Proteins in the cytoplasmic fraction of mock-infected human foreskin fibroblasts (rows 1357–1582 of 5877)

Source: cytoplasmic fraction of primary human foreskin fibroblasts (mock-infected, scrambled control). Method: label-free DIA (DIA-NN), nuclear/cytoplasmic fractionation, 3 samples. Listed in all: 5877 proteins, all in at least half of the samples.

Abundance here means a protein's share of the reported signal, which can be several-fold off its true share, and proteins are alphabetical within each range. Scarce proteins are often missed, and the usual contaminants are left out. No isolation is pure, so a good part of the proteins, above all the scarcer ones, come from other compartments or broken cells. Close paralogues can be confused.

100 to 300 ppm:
Alpha-adducin (ADD1): usual location: cytoplasm and cytoskeleton; Aminoacyl tRNA synthase complex-interacting multifunctional protein 2 (AIMP2): usual location: cytoplasm and cytosol; Dehydrogenase/reductase SDR family member 6 (BDH2): usual location: cytoplasm; Caprin-1 (CAPRIN1): usual location: cytoplasm and cytoplasmic ribonucleoprotein granule; Calcium-regulated heat-stable protein 1 (CARHSP1): usual location: cytoplasm and p-body; CD276 antigen (CD276): usual location: membrane; CTP synthase 1 (CTPS1): usual location: cytoplasm and cytosol; DNA (cytosine-5)-methyltransferase 1 (DNMT1): usual location: nucleus; Dipeptidyl peptidase 2 (DPP7): usual location: lysosome and cytoplasmic vesicle; Eukaryotic initiation factor 4A-III (EIF4A3): usual location: nucleus and cytoplasm; Eukaryotic translation initiation factor 4E (EIF4E): usual location: cytoplasm and p-body; Rab GDP dissociation inhibitor alpha (GDI1): usual location: cytoplasm and Golgi.
Guanine nucleotide-binding protein subunit alpha-11 (GNA11): usual location: cell membrane and cytoplasm; Heat shock protein beta-6 (HSPB6): usual location: cytoplasm and nucleus; Isocitrate dehydrogenase [NAD] subunit gamma, mitochondrial (IDH3G): usual location: mitochondrion; Ragulator complex protein LAMTOR3 (LAMTOR3): usual location: late endosome membrane; Alpha-2-macroglobulin receptor-associated protein (LRPAP1): usual location: rough endoplasmic reticulum lumen and endoplasmic reticulum; Monoglyceride lipase (MGLL): usual location: cytoplasm and cytosol; Protein O-GlcNAcase (OGA): usual location: nucleus and cytoplasm; DNA repair protein RAD50 (RAD50): usual location: nucleus and chromosome; Retinol dehydrogenase 11 (RDH11): usual location: endoplasmic reticulum; Ras-related GTP-binding protein B (RRAGB/RRAGA): usual location: cytoplasm and lysosome; Translocation protein SEC63 homolog (SEC63): usual location: endoplasmic reticulum; Putative small nuclear ribonucleoprotein G-like protein 15 (SNRPGP15/SNRPG): usual location: nucleus.
Spartin (SPART): usual location: cytoplasm and midbody; Signal transducer and activator of transcription 2 (STAT2): usual location: cytoplasm and nucleus; Tapasin (TAPBP): usual location: endoplasmic reticulum; Tropomodulin-3 (TMOD3): usual location: cytoplasm and cytoskeleton; Lamina-associated polypeptide 2, isoforms beta/gamma (TMPO): usual location: nucleus and cytoplasm; E3 ubiquitin/ISG15 ligase TRIM25 (TRIM25): usual location: cytoplasm and stress granule; Tubulin gamma-1 chain (TUBG1): usual location: cytoplasm and cytoskeleton; Protein unc-45 homolog A (UNC45A): usual location: cytoplasm and perinuclear region; Ubiquitin carboxyl-terminal hydrolase 9X (USP9X): usual location: cytoplasm and cytosol; WD repeat-containing protein 11 (WDR11): usual location: cytoplasm and cytoskeleton; Exportin-T (XPOT): usual location: nucleus and cytoplasm.

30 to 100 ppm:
Abl interactor 1 (ABI1): usual location: cytoplasm and nucleus; 3-ketoacyl-CoA thiolase, mitochondrial (ACAA2): usual location: mitochondrion; Acetyl-CoA carboxylase 1 (ACACA): usual location: cytoplasm and cytosol; Arf-GAP with coiled-coil, ANK repeat and PH domain-containing protein 2 (ACAP2): usual location: cell membrane and endosome membrane; Golgi resident protein GCP60 (ACBD3): usual location: Golgi and mitochondrion; Long-chain-fatty-acid--CoA ligase 4 (ACSL4): usual location: mitochondrion and peroxisome; Disintegrin and metalloproteinase domain-containing protein 10 (ADAM10): usual location: cell membrane and Golgi; Type-1 angiotensin II receptor-associated protein (AGTRAP): usual location: endoplasmic reticulum and Golgi; Adenylate kinase isoenzyme 5 (AK5): usual location: cytoplasm; RAC-alpha serine/threonine-protein kinase (AKT1): usual location: cytoplasm and nucleus; Aldehyde dehydrogenase, mitochondrial (ALDH2): usual location: mitochondrion; Methylmalonate-semialdehyde/malonate-semialdehyde dehydrogenase [acylating], mitochondrial (ALDH6A1): usual location: mitochondrion; AP-1 complex subunit mu-1 (AP1M1): usual location: Golgi and cytoplasmic vesicle; AP-3 complex subunit delta-1 (AP3D1): usual location: cytoplasm and Golgi; Arpin (ARPIN): usual location: cell projection and lamellipodium; Probable bifunctional dTTP/UTP pyrophosphatase/methyltransferase protein (ASMTL); Copper transport protein ATOX1 (ATOX1); V-type proton ATPase subunit E 1 (ATP6V1E1): usual location: apical cell membrane and cytoplasmic vesicle; V-type proton ATPase subunit G 1 (ATP6V1G1): usual location: apical cell membrane; Large proline-rich protein BAG6 (BAG6): usual location: cytoplasm and cytosol; RecQ-like DNA helicase BLM (BLM): usual location: nucleus; Transcription factor BTF3 homolog 4 (BTF3L4); Catalase (CAT): usual location: peroxisome; Core-binding factor subunit beta (CBFB): usual location: nucleus; Coiled-coil domain-containing protein 124 (CCDC124): usual location: cytoplasm and cytoskeleton; Coiled-coil domain-containing protein 22 (CCDC22): usual location: endosome and cytoplasm; PAT complex subunit CCDC47 (CCDC47): usual location: endoplasmic reticulum and rough endoplasmic reticulum membrane; CD109 antigen (CD109): usual location: cell membrane; Leukocyte surface antigen CD47 (CD47): usual location: cell membrane.
Cdc42 effector protein 1 (CDC42EP1): usual location: endomembrane system and cytoplasm; Cdc42 effector protein 4 (CDC42EP4): usual location: endomembrane system and cytoplasm; Clathrin light chain B (CLTB): usual location: cytoplasmic vesicle membrane and membrane; Collagen alpha-1(XVIII) chain (COL18A1): usual location: secreted and extracellular space; Collagen alpha-1(V) chain (COL5A1): usual location: secreted and extracellular space; Cartilage oligomeric matrix protein (COMP): usual location: secreted and extracellular space; COP9 signalosome complex subunit 6 (COPS6): usual location: nucleus and cytoplasm; COP9 signalosome complex subunit 8 (COPS8): usual location: cytoplasm and nucleus; Carnitine O-palmitoyltransferase 1, liver isoform (CPT1A): usual location: mitochondrion; Tyrosine-protein kinase CSK (CSK): usual location: cytoplasm and cell membrane; Casein kinase II subunit alpha (CSNK2A1): usual location: nucleus; Collagen triple helix repeat-containing protein 1 (CTHRC1): usual location: secreted and extracellular space; Catenin beta-1 (CTNNB1): usual location: cytoplasm and nucleus; Cytochrome b5 type B (CYB5B): usual location: mitochondrion; Cytochrome c (CYCS): usual location: mitochondrion; Dehydrogenase/reductase SDR family member 7 (DHRS7): usual location: endoplasmic reticulum; DnaJ homolog subfamily B member 1 (DNAJB1): usual location: cytoplasm and nucleus; DnaJ homolog subfamily C member 10 (DNAJC10): usual location: endoplasmic reticulum; DnaJ homolog subfamily C member 8 (DNAJC8): usual location: nucleus; Aspartyl aminopeptidase (DNPEP): usual location: cytoplasm; Dr1-associated corepressor (DRAP1): usual location: nucleus; Dual specificity protein phosphatase 3 (DUSP3): usual location: nucleus and cytoplasm; Enoyl-CoA delta isomerase 1, mitochondrial (ECI1): usual location: mitochondrion; Proteasome adapter and scaffold protein ECM29 (ECPAS): usual location: endoplasmic reticulum and endosome; Translation initiation factor eIF2B subunit epsilon (EIF2B5): usual location: cytoplasm and cytosol; Elongin-C (ELOC): usual location: nucleus; Endoplasmic reticulum aminopeptidase 1 (ERAP1): usual location: endoplasmic reticulum; ERI1 exoribonuclease 3 (ERI3); Erlin-1 (ERLIN1): usual location: endoplasmic reticulum.
Erlin-2 (ERLIN2): usual location: endoplasmic reticulum; Exocyst complex component 7 (EXOC7): usual location: cytoplasm and cytosol; Constitutive coactivator of PPAR-gamma-like protein 1 (FAM120A): usual location: cytoplasm and cell membrane; Filamin-binding LIM protein 1 (FBLIM1): usual location: cell junction and focal adhesion; Flap endonuclease 1 (FEN1): usual location: nucleus and nucleolus; Four and a half LIM domains protein 3 (FHL3): usual location: nucleus and cytoplasm; Peptidyl-prolyl cis-trans isomerase FKBP11 (FKBP11): usual location: membrane; Peptidyl-prolyl cis-trans isomerase FKBP8 (FKBP8): usual location: mitochondrion; Flotillin-1 (FLOT1): usual location: cell membrane and endosome; RNA-binding protein FXR1 (FXR1): usual location: cytoplasm and cytoplasmic ribonucleoprotein granule; Ras GTPase-activating protein-binding protein 2 (G3BP2): usual location: cytoplasm and stress granule; Galactose-1-phosphate uridylyltransferase (GALT); Elongation factor G, mitochondrial (GFM1): usual location: mitochondrion; Golgi apparatus protein 1 (GLG1): usual location: Golgi and cytoplasm; Growth factor receptor-bound protein 2 (GRB2): usual location: nucleus and cytoplasm; GrpE protein homolog 1, mitochondrial (GRPEL1): usual location: mitochondrion; Glycogen synthase kinase-3 beta (GSK3B): usual location: cytoplasm and nucleus; Eukaryotic peptide chain release factor GTP-binding subunit ERF3A (GSPT1/GSPT2); Eukaryotic peptide chain release factor GTP-binding subunit ERF3B (GSPT2): usual location: cytoplasm; GDH/6PGL endoplasmic bifunctional protein (H6PD): usual location: endoplasmic reticulum; Hexokinase-2 (HK2): usual location: mitochondrion and cytoplasm; High mobility group protein B3 (HMGB3): usual location: nucleus and chromosome; Heterogeneous nuclear ribonucleoprotein A/B (HNRNPAB): usual location: nucleus and cytoplasm; Heterogeneous nuclear ribonucleoprotein R (HNRNPR): usual location: nucleus and microsome; HCLS1-binding protein 3 (HS1BP3); Gamma-interferon-inducible protein 16 (IFI16): usual location: nucleus and cytoplasm; Cation-independent mannose-6-phosphate receptor (IGF2R): usual location: Golgi and endosome membrane; Interleukin enhancer-binding factor 3 (ILF3): usual location: nucleus and nucleolus; Importin-4 (IPO4): usual location: cytoplasm and nucleus.
Ubiquitin-like protein ISG15 (ISG15): usual location: cytoplasm and secreted; Intersectin-1 (ITSN1): usual location: endomembrane system and synapse; BTB/POZ domain-containing protein KCTD12 (KCTD12): usual location: presynaptic cell membrane and postsynaptic cell membrane; KH domain-containing, RNA-binding, signal transduction-associated protein 1 (KHDRBS1): usual location: nucleus and cytoplasm; Importin subunit alpha-7 (KPNA6); Glutathione S-transferase LANCL1 (LANCL1): usual location: cytoplasm and cell membrane; Microtubule-actin cross-linking factor 1, isoforms 1/2/3/4/5 (MACF1): usual location: cytoplasm and cytoskeleton; Protein mago nashi homolog (MAGOH/MAGOHB): usual location: nucleus and cytoplasm; Dual specificity mitogen-activated protein kinase kinase 3 (MAP2K3); Large ribosomal subunit protein bL9m (MRPL9): usual location: mitochondrion; Methionine-R-sulfoxide reductase B3 (MSRB3): usual location: endoplasmic reticulum and mitochondrion; Myosin-11 (MYH11): usual location: melanosome; Unconventional myosin-Ie (MYO1E): usual location: cytoplasm and cytoskeleton; NEDD8-activating enzyme E1 regulatory subunit (NAE1): usual location: cell membrane; Neutral cholesterol ester hydrolase 1 (NCEH1): usual location: cell membrane and microsome; SH2/SH3 adapter protein NCK1 (NCK1): usual location: cytoplasm and endoplasmic reticulum; Cytochrome c oxidase subunit NDUFA4 (NDUFA4): usual location: mitochondrion; NADH dehydrogenase [ubiquinone] 1 alpha subcomplex subunit 8 (NDUFA8): usual location: mitochondrion; NADH dehydrogenase [ubiquinone] iron-sulfur protein 7, mitochondrial (NDUFS7): usual location: mitochondrion; NADH dehydrogenase [ubiquinone] flavoprotein 1, mitochondrial (NDUFV1): usual location: mitochondrion; Ubiquitin-like protein NEDD8 (NEDD8): usual location: nucleus; Serine/threonine-protein kinase Nek9 (NEK9): usual location: cytoplasm and nucleus; Deaminated glutathione amidase (NIT1): usual location: mitochondrion and cytoplasm; Omega-amidase NIT2 (NIT2): usual location: cytoplasm; Non-POU domain-containing octamer-binding protein (NONO): usual location: nucleus and nucleolus; 5'-nucleotidase (NT5E): usual location: cell membrane; Cleavage and polyadenylation specificity factor subunit 5 (NUDT21): usual location: nucleus and cytoplasm; 5-oxoprolinase (OPLAH): usual location: cytoplasm and cytosol; Oxysterol-binding protein-related protein 1 (OSBPL1A): usual location: late endosome.
Oxysterol-binding protein-related protein 3 (OSBPL3): usual location: endoplasmic reticulum and cytoplasm; Succinyl-CoA:3-ketoacid coenzyme A transferase 1, mitochondrial (OXCT1): usual location: mitochondrion; Pre-B-cell leukemia transcription factor-interacting protein 1 (PBXIP1): usual location: cytoplasm and cytoskeleton; Ethanolamine-phosphate cytidylyltransferase (PCYT2); ATP-dependent 6-phosphofructokinase, muscle type (PFKM): usual location: cytoplasm; Pleckstrin homology domain-containing family O member 2 (PLEKHO2); Pyridoxal phosphate homeostasis protein (PLPBP); Mitochondrial-processing peptidase subunit beta (PMPCB): usual location: mitochondrion; Serum paraoxonase/arylesterase 2 (PON2): usual location: membrane; Peptidyl-prolyl cis-trans isomerase C (PPIC): usual location: cytoplasm; Protein phosphatase 3 catalytic subunit alpha (PPP3CA): usual location: cytoplasm and cell membrane; Serine/threonine-protein phosphatase 5 (PPP5C): usual location: nucleus and cytoplasm; Protein kinase C alpha type (PRKCA): usual location: cytoplasm and cell membrane; Phosphoribosyl pyrophosphate synthase-associated protein 1 (PRPSAP1); 26S proteasome non-ATPase regulatory subunit 4 (PSMD4); 26S proteasome non-ATPase regulatory subunit 9 (PSMD9); Prostaglandin G/H synthase 1 (PTGS1): usual location: microsome membrane and endoplasmic reticulum; Transcriptional activator protein Pur-alpha (PURA): usual location: nucleus; Dihydropteridine reductase (QDPR); Ras-related protein Rab-23 (RAB23): usual location: cell membrane and cytoplasm; Rap1 GTPase-GDP dissociation stimulator 1 (RAP1GDS1): usual location: cytoplasm and cytosol; Ras-related protein Rap-2a (RAP2A/RAP2B/RAP2C): usual location: midbody and cell projection; RNA-binding motif, single-stranded-interacting protein 1 (RBMS1): usual location: nucleus; Receptor expression-enhancing protein 5 (REEP5): usual location: endoplasmic reticulum and sarcoplasmic reticulum membrane; Rho-related GTP-binding protein RhoE (RND3): usual location: Golgi; RNA 3'-terminal phosphate cyclase (RTCA): usual location: nucleus and nucleoplasm; Serine--tRNA ligase, cytoplasmic (SARS1): usual location: cytoplasm and nucleus; Small EDRK-rich factor 2 (SERF2); Splicing factor, proline- and glutamine-rich (SFPQ): usual location: nucleus and cytoplasm.
SH3 and PX domain-containing protein 2B (SH3PXD2B): usual location: cytoplasm and cell projection; Zinc transporter 7 (SLC30A7): usual location: Golgi and cytoplasmic vesicle; Sorting nexin-18 (SNX18): usual location: endomembrane system and endosome membrane; Sorting nexin-6 (SNX6): usual location: early endosome and early endosome membrane; Sequestosome-1 (SQSTM1): usual location: cytoplasmic vesicle and autophagosome; Signal recognition particle subunit SRP54 (SRP54): usual location: nucleus and cytoplasm; Signal recognition particle subunit SRP72 (SRP72): usual location: cytoplasm and endoplasmic reticulum; Signal recognition particle 9 kDa protein (SRP9): usual location: cytoplasm; Double-stranded RNA-binding protein Staufen homolog 1 (STAU1): usual location: cytoplasm and rough endoplasmic reticulum; Striatin-interacting protein 1 (STRIP1): usual location: cytoplasm; Transforming acidic coiled-coil-containing protein 1 (TACC1): usual location: cytoplasm and nucleus; TBC1 domain family member 23 (TBC1D23): usual location: Golgi and cytoplasmic vesicle; Tubulin-specific chaperone D (TBCD): usual location: cell junction and tight junction; TRPM8 channel-associated factor 1 (TCAF1): usual location: cell membrane; Treacle protein (TCOF1): usual location: nucleus and nucleolus; Talin-2 (TLN2): usual location: cytoplasm and cell junction; Calcium load-activated calcium channel (TMCO1): usual location: endoplasmic reticulum and Golgi; Transmembrane emp24 domain-containing protein 5 (TMED5): usual location: endoplasmic reticulum and Golgi; Putative divalent cation/proton antiporter TMEM165 (TMEM165): usual location: Golgi; Transmembrane protein 205 (TMEM205): usual location: membrane; Transmembrane protein 230 (TMEM230): usual location: membrane and Golgi; Tropomodulin-2 (TMOD2): usual location: cytoplasm and cytoskeleton; Thioredoxin-related transmembrane protein 4 (TMX4): usual location: nucleus and endoplasmic reticulum; Tensin-1 (TNS1): usual location: cell surface and cell junction; Tensin-3 (TNS3): usual location: cell junction and focal adhesion; Mitochondrial import receptor subunit TOM34 (TOMM34): usual location: cytoplasm and mitochondrion; DNA topoisomerase 1 (TOP1): usual location: nucleus and nucleolus; Torsin-1A-interacting protein 1 (TOR1AIP1): usual location: nucleus; Torsin-1B (TOR1B): usual location: endoplasmic reticulum and nucleus.
Trophoblast glycoprotein (TPBG): usual location: cell membrane; Trafficking protein particle complex subunit 8 (TRAPPC8): usual location: Golgi; Ubiquitin-associated and SH3 domain-containing protein B (UBASH3B): usual location: cytoplasm and nucleus; Ubiquitin-conjugating enzyme E2 Z (UBE2Z): usual location: cytoplasm and nucleus; UBX domain-containing protein 4 (UBXN4): usual location: endoplasmic reticulum and nucleus; Cytochrome b-c1 complex subunit 7 (UQCRB): usual location: mitochondrion; Vesicle transport protein USE1 (USE1): usual location: endoplasmic reticulum; Ubiquitin carboxyl-terminal hydrolase 10 (USP10): usual location: cytoplasm and nucleus; Vesicle-associated membrane protein-associated protein B/C (VAPB): usual location: endoplasmic reticulum; Vasorin (VASN): usual location: membrane and secreted; Vacuolar protein sorting-associated protein 11 homolog (VPS11): usual location: endosome and late endosome membrane; Vacuolar protein sorting-associated protein 4A (VPS4A): usual location: late endosome membrane and midbody; WAS protein family homolog 6 (WASH6P): usual location: early endosome membrane and recycling endosome membrane; WASH complex subunit 5 (WASHC5): usual location: cytoplasm and cytosol; WD repeat domain phosphoinositide-interacting protein 1 (WIPI1): usual location: Golgi and endosome; Y-box-binding protein 3 (YBX3): usual location: cytoplasm and nucleus; Zinc finger protein 830 (ZNF830): usual location: nucleus and chromosome.